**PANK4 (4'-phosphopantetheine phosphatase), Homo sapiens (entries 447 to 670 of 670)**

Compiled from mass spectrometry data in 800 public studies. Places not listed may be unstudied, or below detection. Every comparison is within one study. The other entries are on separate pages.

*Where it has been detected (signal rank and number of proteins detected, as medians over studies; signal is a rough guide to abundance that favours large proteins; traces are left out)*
  DKFZ-BT40 cells: no. 3300 of 5600 (1 study)
  U251 cells: no. 3600 of 6600 (2 studies, 2800 to 4400)
  breast: no. 3400 of 5900 (1 study)
  lung microvascular endothelial cells: no. 3000 of 4600 (1 study)
  KM12 cells: no. 2900 of 4300 (1 study)
  liver endothelial cells: no. 4100 of 8400 (1 study)
  SW620 cells: no. 3700 of 6800 (3 studies, 2400 to 3800)
  SEM cells: no. 4100 of 8100 (1 study)
  LP-1 cells: no. 4100 of 8100 (1 study)
  A549-ACE2 cells (Homo sapiens with Severe acute respiratory syndrome coronavirus 2): no. 3200 of 5200 (1 study)
  HFF-1 cells: no. 3800 of 7200 (2 studies, 3500 to 4100)
  cultured breast cell line: no. 3800 of 6900 (1 study)
  A549 cells (Homo sapiens with Influenza A virus): no. 4200 of 8800 (2 studies, 3700 to 4800)
  colon: no. 3100 of 4800 (3 studies, 3000 to 3600)
  UT-7 cells: no. 3500 of 5900 (1 study)
  PANC-1 cells: no. 3800 of 7200 (4 studies, 2300 to 4400)
  PLB-985 cells: no. 3500 of 5900 (1 study)
  aortic endothelial cells: no. 4200 of 8600 (1 study)
  thoracic aorta: no. 3800 of 6800 (1 study)
  A549-ACE2 cells: no. 3300 of 5100 (1 study)
  OCI-AML3 cells: no. 3300 of 5200 (2 studies, 3000 to 3600)
  H4 cells: no. 3300 of 5100 (1 study)
  Huh7 cells: no. 4100 of 7900 (6 studies, 2500 to 4400)
  cardiac endothelial cells: no. 4200 of 8400 (1 study)
  OVCAR-3 cells: no. 4300 of 8700 (2 studies, 3700 to 4900)
  brain endothelial cells: no. 4300 of 8500 (1 study)
  KG-1 cells: no. 3600 of 6000 (1 study)
  JJN-3 cells: no. 4200 of 8400 (1 study)
  RS4;11 cells: no. 3500 of 5800 (1 study)
  lung endothelial cells: no. 4300 of 8500 (1 study)
  MOLM-13 cells: no. 3600 of 5800 (3 studies, 2000 to 4400)
  UM-UC-3 cells: no. 3400 of 5200 (1 study)
  myotubes: no. 3200 of 4800 (1 study)
  lung tumor: no. 3800 of 6600 (3 studies, 2700 to 4800)
  pelvis: no. 3500 of 5400 (1 study)
  jejunal enterocytes: no. 3700 of 6200 (1 study)
  peripheral blood leukemia cells: no. 3500 of 5600 (1 study)
  IMR-90 cells: no. 4100 of 7500 (1 study)
  exocrine pancreas parenchyma: no. 3600 of 5900 (1 study)
  AML cells: no. 3800 of 6300 (2 studies, 3600 to 4000)
  OCI-AML5 cells: no. 3600 of 5900 (1 study)
  kidney endothelial cells: no. 4400 of 8500 (1 study)
  head and neck squamous cell carcinoma tumor: no. 4600 of 9200 (1 study)
  leukemic stem/progenitor cells: no. 4200 of 7800 (1 study)
  HFF-1 cells (Homo sapiens with Human betaherpesvirus 5): no. 3400 of 5100 (1 study)
  HEK293T cells (Homo sapiens with Severe acute respiratory syndrome coronavirus 2): no. 3500 of 5200 (1 study)
  BE(2)-C cells: no. 4100 of 7400 (1 study)
  KYSE-270 cells: no. 4400 of 8300 (1 study)
  EBC-1 cells: no. 4100 of 7100 (1 study)
  transplanted colon organoids: no. 4000 of 6700 (1 study)
  skin tumor: no. 3900 of 6500 (1 study)
  HEL cells: no. 3600 of 5500 (1 study)
  fibroblasts (Homo sapiens with Human betaherpesvirus 5): no. 4000 of 6900 (1 study)
  SW480 cells: no. 4200 of 7400 (6 studies, 2200 to 5100)
  SET-2 cells: no. 3800 of 5900 (1 study)
  MV4-11 cells: no. 4100 of 7000 (4 studies, 3600 to 4800)
  WM239A cells: no. 4200 of 7200 (1 study)
  VL-17A cells: no. 3900 of 6100 (1 study)
  U2OS cells: no. 4300 of 7400 (9 studies, middle half 3400 to 4900)
  pancreatic stroma: no. 3600 of 5300 (1 study)
  pluripotent stem cells: no. 3700 of 5600 (1 study)
  Huh7 cells (Homo sapiens with Severe acute respiratory syndrome coronavirus 2): no. 4300 of 7600 (1 study)
  SKM-1 cells: no. 3900 of 6000 (1 study)
  SIG-M5 cells: no. 3800 of 5800 (1 study)
  induced hepatocytes: no. 3900 of 5900 (1 study)
  NCI-H1975 cells: no. 4500 of 7900 (1 study)
  A549 cells (Homo sapiens with Influenza B virus): no. 3700 of 5300 (1 study)
  astrocytes (Homo sapiens with Severe acute respiratory syndrome coronavirus 2): no. 3800 of 5600 (1 study)
  KM12C cells: no. 4200 of 6800 (1 study)
  A-498 cells: no. 4400 of 7400 (1 study)
  A375R cells: no. 3900 of 5600 (1 study)
  Calu-3 cells (Homo sapiens with Severe acute respiratory syndrome coronavirus 2): no. 4500 of 7400 (3 studies, 2200 to 4500)
  SK-N-BE(2) cells (Homo sapiens with Human alphaherpesvirus 3): no. 3900 of 5600 (1 study)
  astrocytes: no. 3900 of 5600 (1 study)
  DU145 cells: no. 4000 of 6000 (1 study)
  H460 cells: no. 4200 of 6500 (1 study)
  colon cancer cells: no. 4100 of 6100 (1 study)
  SK-N-BE(2) cells: no. 4300 of 6600 (2 studies, 3800 to 4700)
  1BR3-hTERT cells: no. 4500 of 7400 (1 study)
  gastric cancer cell lines: no. 4600 of 7500 (1 study)
  SK-MEL-147 cells: no. 4800 of 8000 (1 study)
  patient-derived tumoroids: no. 4400 of 6600 (1 study)
  iPSC-derived midbrain progenitor cells: no. 4400 of 6700 (1 study)
  Calu-3 cells: no. 4700 of 7400 (2 studies, 4400 to 5000)
  BT-20 cells: no. 4900 of 8100 (1 study)
  Huh7 cells (Homo sapiens with SARS coronavirus): no. 4400 of 6500 (1 study)
  SK-MEL-2 cells: no. 4500 of 6600 (1 study)
  KM12SM cells: no. 4600 of 6700 (1 study)
  OV231 cells: no. 4900 of 7200 (1 study)

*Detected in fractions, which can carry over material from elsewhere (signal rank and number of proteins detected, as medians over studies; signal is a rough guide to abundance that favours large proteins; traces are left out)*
  angular gyrus, sarkosyl-insoluble fraction: no. 620 of 7500 (1 study)
  cerebral cortex, synaptoneurosomes: no. 720 of 5400 (1 study)
  fibroblasts, cytosol: no. 880 of 6100 (1 study)
  fibroblasts, cytosol (Homo sapiens with Murine respirovirus): no. 880 of 5900 (1 study)
  iPSC-derived cortical neurons, insoluble fraction: no. 660 of 3200 (1 study)
  brain, sarkosyl-insoluble fraction: no. 600 of 2500 (1 study)
  angular gyrus, Sarkosyl-soluble fraction: no. 820 of 4000 (1 study)
  HEK293 cells, cytosol: no. 940 of 3500 (1 study)
  HEK293F cells, cytoplasm: no. 1400 of 5700 (1 study)
  cerebral cortex, microvessels: no. 1500 of 6100 (1 study)
  spinal cord, synaptoneurosomes: no. 1500 of 5500 (1 study)

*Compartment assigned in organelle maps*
  cytosol: Flp-In 293 cells, HEK293 cells, SGBS adipocytes, SGBS preadipocytes, iNeurons, iPSC-CMs, A549 cells

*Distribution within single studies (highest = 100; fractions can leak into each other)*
  SK-BR-3 cells 100, HCC1187 cells 83, HCC70 cells 82, BT-549 cells 76, down to HCC1569 cells 49
  Mono-Mac-6 cells 100, MM6 cells 94, KG-1a cells 70, ML-2 cells 61, down to OCI-AML2 cells 21
  SK-MEL-1 cells 100, SK-MEL-3 cells 73, A375 cells 63, RPMI-7951 cells 51, down to G-361 cells 44
  COR-L24 cells 100, TT cells 94, KYSE-270 cells 28, SU.86.86 cells 5
  HEK293T cells 100, CAL-33 cells 64, SK-N-AS cells 40, Jurkat cells 37
  HEK293T cells 100, HCT116 cells 87, RPE1 cells 80, U2OS cells 55
  SNU-182 cells 100, HuH-6 cells 85, Hep3B cells 68, PLC/PRF/5 cells 67, down to HuH-1 cells 27
  LPS141 cells 100, K562 cells 93, BLM cells 84, MCF7 cells 69, down to SK-MEL-2 cells 28
  HPAC cells 100, MIA PaCa-2 cells 93, PANC-1 cells 42, AsPC-1 cells 38, down to SW1990 cells 29
  SNU-182 cells 100, Huh-6 cells 86, Hep3B cells 68, PLC/PRF/5 cells 67, down to HuH-1 cells 27
  KURAMOCHI cells 100, SK-OV-3 cells 78, NIH:OVCAR-3 cells 77, A2780 cells 71, down to JHOC-5 cells 16
  fractions of neural stem cells: cytosol 100, whole 90, nucleus 20
  MOLM-16 cells 100, K562 cells 69, NOMO-1 cells 49
  fractions of MDA-MB-231 cells: small extracellular vesicles 100, motile vesicles 46, blebbisomes 44

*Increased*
  PeS-9 (4 µM, 48 h) vs DMSO vehicle [human 22Rv1 prostate cancer cells]: quantified only in PeS-9 48 h (n=3)
  SARS-CoV-2 infection (24 h) vs mock [human Calu-3 cells]: 1.6-fold (n=3)
  day 43 vs day 0 of differentiation [human cerebral organoids derived from stem cells]: 1.3-fold (n=4)
  day 70 vs day 0 of differentiation [human cerebral organoids derived from stem cells]: 1.6-fold (n=4)
  day 120 vs day 0 of differentiation [human cerebral organoids derived from stem cells]: 1.8-fold (n=4)
  cortical organoids (IDMA medium) vs undifferentiated iPSCs [10-week cortical organoids differentiated from human induced pluripotent stem cells vs human induced pluripotent stem cells (UCLiOO017-A-1 line)]: 5.1-fold (n=3)
  cortical organoids (BrainPhys medium) vs undifferentiated iPSCs [10-week cortical organoids differentiated from human induced pluripotent stem cells vs human induced pluripotent stem cells (UCLiOO017-A-1 line)]: 3.5-fold (n=3)
  embryoid body differentiation vs undifferentiated stem cells [embryoid bodies differentiated from human H9 embryonic stem cells vs human H9 embryonic stem cells]: 1.4-fold (n=3)
  COX6B1 knockout vs wild type [human HEK293 cells]: 1.6-fold (n=3)
  10-fold excess cysteine vs complete medium (24 h) [human HEK293T cells]: 1.9-fold (n=4)
  MG132 vs DMSO in cysteine-free medium [human HEK293T cells]: 2-fold (n=4)
  Ngn2-induced neurons (18 days) vs hiPSCs [human hiPSC-derived Ngn2-induced neurons vs human hiPSCs]: 2.2-fold (n=2)
  day 6 vs day 0 of neuronal differentiation [H9 human embryonic stem cells differentiating into induced neurons by NGN2 induction]: 1.5-fold (n=2)
  day 8 vs day 0 of neuronal differentiation [H9 human embryonic stem cells differentiating into induced neurons by NGN2 induction]: 1.7-fold (n=2)
  day 10 vs day 0 of neuronal differentiation [H9 human embryonic stem cells differentiating into induced neurons by NGN2 induction]: 2-fold (n=2)
  day 12 vs day 0 of neuronal differentiation [H9 human embryonic stem cells differentiating into induced neurons by NGN2 induction]: 2.3-fold (n=2)
  9 days of differentiation vs undifferentiated iPSCs [human iPSC-derived NGN2-induced glial-free excitatory neurons (igNeurons) differentiated from iPSCs]: 2.6-fold (n=3)
  day 40 neurons vs undifferentiated iPSCs [human iPSC-derived NGN2-induced glial-free excitatory neurons (igNeurons) differentiated from iPSCs]: 3.9-fold (n=3)
  day 7 of neuronal induction vs undifferentiated iPSCs [human iPSC-derived cells carrying doxycycline-inducible NGN2, cultured feeder-free]: 3-fold (n=3)
  day 14 of neuronal induction vs undifferentiated iPSCs [human iPSC-derived cells carrying doxycycline-inducible NGN2, cultured feeder-free]: 3.3-fold (n=3)
  day 60 vs day 5 of maturation, wild type [human iPSC-derived cardiomyocytes]: 6.5-fold (n=3)
  day 60 vs day 5 of maturation, cTnC D65A mutant [human iPSC-derived cardiomyocytes]: 4.3-fold (n=3)
  day 17 of differentiation vs day 0 [human induced pluripotent stem cells differentiated into keratinocytes in culture]: 1.8-fold (n=5)
  IFNγ plus LPS (48 h) vs untreated [macrophages differentiated from human induced pluripotent stem cells]: 1.7-fold (n=3)
  day 3 of neuronal differentiation vs undifferentiated iPSCs [human KOLF2.1J iPSCs differentiated into neurons in culture]: 1.6-fold (n=5)
  day 7 of neuronal differentiation vs undifferentiated iPSCs [human KOLF2.1J iPSCs differentiated into neurons in culture]: 2.1-fold (n=5)
  day 10 of neuronal differentiation vs undifferentiated iPSCs [human KOLF2.1J iPSCs differentiated into neurons in culture]: 2.1-fold (n=5)
  day 14 of neuronal differentiation vs undifferentiated iPSCs [human KOLF2.1J iPSCs differentiated into neurons in culture]: 2.6-fold (n=5); this study has 2 more such comparisons
  day 5 vs day 0 of doxycycline-induced NGN3 differentiation [human NGN3-inducible iPSC-derived neurons (NGN3m line) differentiated in culture]: 1.6-fold (n=3)
  ATP6V1E1 knockdown vs non-targeting control [lysosomes isolated by Lyso-IP from human K562 CRISPRi cells (total lysosomal extract)]: 1.7-fold (n=3)
  day 15 of differentiation vs day 0, wild type [human LUHMES cells differentiated towards neurons in culture]: 2.1-fold (n=3)
  long-term estrogen deprivation vs parental regular medium [human MCF7 breast cancer cells]: 1.5-fold (n=3)
  PC3 prostate cancer cells vs benign RWPE-1 cells, both in MEM [human PC3 prostate cancer cells vs human RWPE-1 benign prostate epithelial cells]: 2.7-fold (n=3)
  day 8 vs day 0 of neuronal induction, 2D culture [human ReNcell neural stem cells differentiated into neurons]: 1.5-fold (n=2)
  day 8 vs day 0 of neuronal induction, 3D culture [human ReNcell neural stem cells differentiated into neurons]: 1.5-fold (n=2)
  day 18 vs day 0 of neuronal induction, 3D culture [human ReNcell neural stem cells differentiated into neurons]: 1.7-fold (n=2)
  leiomyosarcoma vs undifferentiated pleomorphic sarcoma [formalin-fixed paraffin-embedded soft tissue sarcoma tumours from patients]: 1.6-fold (n=10)
  4 days vs 0 min of differentiation [human pluripotent stem cells differentiating into cerebral organoids]: 1.3-fold (n=4)
  8 days vs 0 min of differentiation [human pluripotent stem cells differentiating into cerebral organoids]: 1.4-fold (n=4)
  acidic pH 6.4 vs pH 7.4, both in hypoxia [human SW1222 colorectal cancer cells]: 1.6-fold (n=3)

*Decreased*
  EBV infection (2 days) vs uninfected [primary B cells isolated from human peripheral blood and cultured]: 1.4-fold (n=3)
  EBV infection (4 days) vs uninfected [primary B cells isolated from human peripheral blood and cultured]: 1.6-fold (n=3)
  EBV infection (7 days) vs uninfected [primary B cells isolated from human peripheral blood and cultured]: 1.7-fold (n=3)
  EBV infection (14 days) vs uninfected [primary B cells isolated from human peripheral blood and cultured]: 1.6-fold (n=3)
  EBV infection (28 days) vs uninfected [primary B cells isolated from human peripheral blood and cultured]: 1.5-fold (n=3)
  5 µM FRB44 vs untreated [patient-derived GNS166 glioma stem cells cultured as adherent neural stem cell cultures]: 1.6-fold (n=4)
  5 µM FRB56 vs untreated [patient-derived GNS166 glioma stem cells cultured as adherent neural stem cell cultures]: 1.6-fold (n=4)
  lesional psoriasis skin vs healthy control skin [laser-microdissected inner epidermis (excluding stratum corneum) of human skin biopsies]: 1.9-fold (n=8)
  HTT antisense oligonucleotide vs non-targeting control antisense oligonucleotide [human iPSC-derived cortical neurons]: 2.3-fold (n=5)
  day 4 of differentiation vs day 0 iPSCs [human Ff-I01 iPSCs differentiated into hepatocyte-like cells in 2D culture]: 1.9-fold (n=2)
  day 7 of differentiation vs day 0 iPSCs [human Ff-I01 iPSCs differentiated into hepatocyte-like cells in 2D culture]: 2.9-fold (n=3)
  day 9 of differentiation vs day 0 iPSCs [human Ff-I01 iPSCs differentiated into hepatocyte-like cells in 2D culture]: 2.2-fold (n=3)
  day 11 of differentiation vs day 0 iPSCs [human Ff-I01 iPSCs differentiated into hepatocyte-like cells in 2D culture]: 2-fold (n=3); this study has 3 more such comparisons
  apical-out suspension culture vs Matrigel culture, both in differentiation medium for 6 days [human jejunal enteroids derived from adult stem cells]: 1.8-fold (n=4)
  hepatocellular carcinoma tumor vs matched adjacent non-tumor tissue [liver tissue of hepatocellular carcinoma patients]: 1.9-fold (n=8)
  transformed M1B26 cells vs MCF10A cells [FACS-sorted green-labelled human M1B26 cells (transformed MCF10A derivative) vs FACS-sorted red-labelled human MCF10A breast epithelial cells]: 1.5-fold (n=5)
  radioresistant vs parental (radiosensitive) [human MDA-MB-231 triple-negative breast cancer cells]: 3.9-fold (n=3)
  crenolanib plus HPI-1 combination vs DMSO control [human MOLM-14 acute myeloid leukemia cells]: 1.5-fold (n=3)
  5 uM brequinar (24 h) vs DMSO [human PaTu-8902 pancreatic cancer cells]: 1.5-fold (n=3)
  5 uM brequinar (7 days) vs DMSO [human PaTu-8902 pancreatic cancer cells]: 1.6-fold (n=3)
  long-term zinc treatment vs untreated [human PC-3 prostate cancer cells]: 2.3-fold (n=3)
  MZ1-resistant vs parental [human SUM159 breast cancer cells]: 2.3-fold (n=4)
  SW620 vs SW480 cells [human SW620 colorectal adenocarcinoma cells vs human SW480 colorectal adenocarcinoma cells]: 1.3-fold (n=3)
  TBXT-inhibiting DARPin D4 vs control DARPin E3_5, both with non-targeting sgRNA [human UM-Chor1 chordoma cells expressing Cas9]: 1.7-fold (n=3)
  TBXT-inhibiting DARPin D4 vs control DARPin E3_5, both with IGFBP3 knockout [human UM-Chor1 chordoma cells expressing Cas9]: 1.6-fold (n=3)
  etoposide-resistant WERI-ETOR vs parental WERI-RB1 [human WERI-RB1 retinoblastoma cells]: 1.6-fold (n=5)

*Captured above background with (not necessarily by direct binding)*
  FLAG-RSK3 pull-down vs empty FLAG vector pull-down [anti-FLAG pull-downs from human 293GP cells]: quantified only in FLAG-RSK3 (n=3)
  3xFLAG-AMBRA1 pull-down vs 3xFLAG alone, both with pevonedistat [anti-FLAG pull-downs from human CHLA-266 atypical teratoid rhabdoid tumor cells]: 2.1-fold (n=5)
  RAF1 catalytic domain-TurboID vs GFP-TurboID, both in full medium [streptavidin pull-downs of biotinylated proteins from human cells with doxycycline-inducible TurboID fusions]: 2.2-fold (n=3)
  TwinStrep-AMPK alpha1 pull-down vs vector control pull-down [Strep affinity pull-downs from human HEK293T cells]: 15-fold (n=3)
  BirA*-PHF21A pull-down vs BirA*-NLS [streptavidin pull-downs from human HEK293T cells transiently expressing BirA* fusion proteins]: quantified only in PHF21A bait (n=3)
  wild-type TTP-APEX2 pull-down vs GFP-APEX2 control [streptavidin pull-downs of APEX2-labelled proteins from doxycycline-induced human HEK293T cells expressing APEX2 fusion constructs]: 2-fold (n=3)
  NUDT5-3xFlag pull-down vs untagged control pull-down [anti-FLAG pull-downs from human HEK293T cells]: 2.9-fold (n=3, technical repeats)
  probe XO44 (2 µM, 1 h) vs DMSO [probe-labelled proteins enriched by NeutrAvidin pull-down from human Jurkat cells]: 2.9-fold (n=3)
  probe 5c (2 µM, 1 h) vs DMSO [probe-labelled proteins enriched by NeutrAvidin pull-down from human Jurkat cells]: 6.2-fold (n=3)
  probe 5d (2 µM, 1 h) vs DMSO [probe-labelled proteins enriched by NeutrAvidin pull-down from human Jurkat cells]: 6-fold (n=3)
  probe 5e (2 µM, 1 h) vs DMSO [probe-labelled proteins enriched by NeutrAvidin pull-down from human Jurkat cells]: 4.8-fold (n=3)
  HSP27 immunoprecipitation vs beads-only control [anti-HSP27 immunoprecipitations from human LNCaP prostate cancer cells]: 2.8-fold (n=3)
  Flag-UBL3 pull-down vs Flag-UBL3 C113/114A mutant pull-down [anti-FLAG pull-downs from human MDA-MB-231 cells]: quantified only in Flag-UBL3 (n=3)
  BirA*-KRasG12V pull-down vs BirA* alone, cells on plastic dishes [streptavidin pull-downs from a human pancreatic cell line (KP4, Suit-2 or h6c7) expressing BirA* constructs]: 2.4-fold (n=3)
  HSP27 immunoprecipitation vs beads-only control [anti-HSP27 immunoprecipitations from human PC-3 prostate cancer cells]: 5.7-fold (n=3)
  OP-1 probe (10 µM) vs null probe (20 µM) [biotin-azide Neutravidin pull-downs of photo-crosslinked probe-labelled proteins from human SJSA-1 cells]: quantified only in OP-1 probe (n=4)
  SORL1 pull-down vs IgG control [immunoprecipitates from human THP-1 monocytic cell lysates]: 48-fold (n=2)
  vIRF1 AAA mutant pull-down vs GFP pull-down [anti-Strep pull-downs from KSHV-infected human TREx-BCBL1-RTA cells expressing strep-tagged proteins]: quantified only in vIRF1 AAA (n=2)
  NS4B BioID vs negative control [BioID proximity-labelled proteins from human T-REx HEK293 cells]: 11-fold (n=4)

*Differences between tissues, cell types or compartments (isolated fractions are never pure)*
  density fraction 4 (endo-lysosomal-enriched EVs) vs fraction 1 (plasma membrane-enriched EVs) [extracellular vesicles isolated by density gradient from postmortem brain tissue of individuals with Alzheimer's disease]: 2-fold higher (n=8)
  immune-enriched vs tumor-enriched cellular neighborhood [archival FFPE triple-negative breast cancer tissue, laser-microdissected cellular neighborhoods]: 1.6-fold higher (n=4)
  nucleus vs cytosol, resting cells [Homo sapiens CD4+ T cells]: 4.6-fold lower (n=3)
  membrane/organelle fraction vs cytosol, resting cells [Homo sapiens CD4+ T cells]: 3.6-fold lower (n=3)
  HCT116 vs HCT15 cells, both with BSA vehicle [Homo sapiens]: 1.8-fold lower (n=6)
  nuclear fraction vs cytoplasmic fraction [Homo sapiens HEK293F cells]: 4.6-fold lower (n=4)
  microsomes vs cell lysate [human HEK293T cells expressing cleavable epitope-tagged REEP5]: 1.6-fold lower (n=3)
  HepG2 cells vs PH5CH hepatocytes [Homo sapiens]: 1.5-fold higher (n=3)
  neurites vs somata, wild-type ZNF804A [Homo sapiens iPSC-derived cortical neurons]: 2-fold higher (n=5)
  KURAMOCHI vs OVSAHO cells [Homo sapiens]: 1.6-fold higher (n=6)
  liver sinusoidal endothelial cells vs hepatocytes [Homo sapiens]: 4-fold higher (n=3)
  MoVes vs small EVs [extracellular vesicles from human MDA-MB-231 breast cancer cells]: 2.1-fold lower (n=3)
  nucleus vs whole cell input [human neural stem cells]: 4.5-fold lower (n=4)
  nucleus vs cytosol [human neural stem cells]: 5-fold lower (n=4)

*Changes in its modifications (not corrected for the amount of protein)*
  S15 phosphorylation (Q9NVE7): vvDD-IL2 vaccinia virus infection vs mock [human PANC-1 pancreatic carcinoma cells]: 1.7-fold higher (n=4)
  S393 phosphorylation (Q9NVE7): differentiated adipocytes (solvent) vs preadipocytes [differentiated human SGBS adipocytes at day 12 vs human SGBS preadipocytes]: 2.6-fold higher (n=4)
  S404 phosphorylation (Q9NVE7): Salmonella infection (30 min) vs uninfected [human HCT116 cells]: 2.6-fold higher (n=3)
  S404 phosphorylation (Q9NVE7): additional 10% serum (10 min) vs untreated [human SU-DHL-4 cells]: 1.8-fold higher (n=4)
  S404 phosphorylation (Q9NVE7): LB-100 (4 µM, 12 h) vs untreated [human SW-480 colorectal adenocarcinoma cells]: 1.6-fold higher (n=4)
  S63 phosphorylation (Q9NVE7): 30 min anti-IgM stimulation vs unstimulated, both with DMSO solvent [human BL-2 Burkitt lymphoma cells]: 3.5-fold higher (n=2)
  T406 phosphorylation (Q9NVE7): hypoxia and glucose deprivation vs normoxia and glucose-replete [human 5637 bladder cancer cells]: 2.3-fold higher (n=3)
  T406 phosphorylation (Q9NVE7): Salmonella infection (30 min) vs uninfected [human HCT116 cells]: 2.5-fold higher (n=3)
  T406 phosphorylation (Q9NVE7): Salmonella infection (2 h) vs uninfected [human HCT116 cells]: 3-fold higher (n=3)
  T406 phosphorylation (Q9NVE7): 10% serum (10 min) vs untreated [human ML-1 cells]: 2.4-fold lower (n=4)